== Oryza sativa Histone H3.2 (Os01g0866200) ==

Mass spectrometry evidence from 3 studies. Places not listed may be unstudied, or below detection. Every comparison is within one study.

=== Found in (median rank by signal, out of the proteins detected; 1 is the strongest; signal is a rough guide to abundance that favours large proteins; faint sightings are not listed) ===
  shoot — no. 72 of 4300 (1 study)
  shoot (Oryza sativa with Rhizoctonia solani) — no. 73 of 4300 (1 study)
  seed — no. 310 of 6000 (1 study)

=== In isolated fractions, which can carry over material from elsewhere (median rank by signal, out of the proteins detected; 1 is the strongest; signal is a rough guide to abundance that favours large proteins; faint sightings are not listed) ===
  shoot, extracellular vesicles — no. 53 of 3900 (1 study)
  shoot, extracellular vesicles (Oryza sativa with Rhizoctonia solani) — no. 54 of 3300 (1 study)

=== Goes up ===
  150 mM NaCl (12 h) vs untreated — leaves of two-week-old hydroponically grown rice plants — 1.6x (n=3)

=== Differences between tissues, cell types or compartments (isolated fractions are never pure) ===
  seed vs leaf — Oryza sativa — 4.2x higher (n=3)